## 2-Methylbutyroylcarnitine

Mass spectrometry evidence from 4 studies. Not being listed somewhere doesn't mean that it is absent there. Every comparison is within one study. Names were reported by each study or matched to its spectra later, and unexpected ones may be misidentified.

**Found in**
- scalp (Homo sapiens); 1 study
- blood (Mus musculus); 1 study
- blood serum (Mus musculus); 1 study
- liver (Mus musculus); 1 study

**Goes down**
- human scalp skin biopsies; affected frontal scalp vs unaffected occipital scalp in frontal fibrosing alopecia: 1.6× (n=12)